# gmuD, 6-phospho-beta-glucosidase GmuD, Bacillus subtilis

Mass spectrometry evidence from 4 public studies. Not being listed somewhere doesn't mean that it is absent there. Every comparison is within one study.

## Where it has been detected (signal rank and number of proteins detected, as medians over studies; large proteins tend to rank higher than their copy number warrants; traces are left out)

• cultured cells [no. 930 of 1700 (3 studies, 480 to 1000)]

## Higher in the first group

• 15 min at 54 °C vs before heat shock, wild type, in Bacillus subtilis cultures grown in LB medium at 37 °C: 2.6x (n=3)
• 60 min at 54 °C vs before heat shock, wild type, in Bacillus subtilis cultures grown in LB medium at 37 °C: 2.3x (n=3)
• 15 min at 54 °C vs before heat shock, ymcA deletion, in Bacillus subtilis cultures grown in LB medium at 37 °C: 3.7x (n=3)
• 30 min at 54 °C vs before heat shock, ymcA deletion, in Bacillus subtilis cultures grown in LB medium at 37 °C: 2.2x (n=3)
• 60 min at 54 °C vs before heat shock, ymcA deletion, in Bacillus subtilis cultures grown in LB medium at 37 °C: 2.8x (n=3)
• transition phase vs late exponential phase, ymcA deletion, in Bacillus subtilis 168 cells grown in LB: 1.9x (n=4)

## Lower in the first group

• 3% ethanol (60 min) vs untreated, in stressosome deletion strain, in Bacillus subtilis PY79 cells with clean deletion of rsbRA-rsbS and all other stressosome components: quantified only in Deletion untreated (n=3)
• stressosome component deletion vs wild type, untreated, in Bacillus subtilis PY79 cells with clean deletion of rsbRA-rsbS and all other stressosome components vs Bacillus subtilis PY79 wild-type cells: 1.8x (n=3)
• rsbRA and rsbS stop codons with other stressosome component deletions vs wild type, untreated, in Bacillus subtilis PY79 cells with stop codons in rsbRA and rsbS and deletion of other stressosome components vs Bacillus subtilis PY79 wild-type cells: 1.5x (n=3)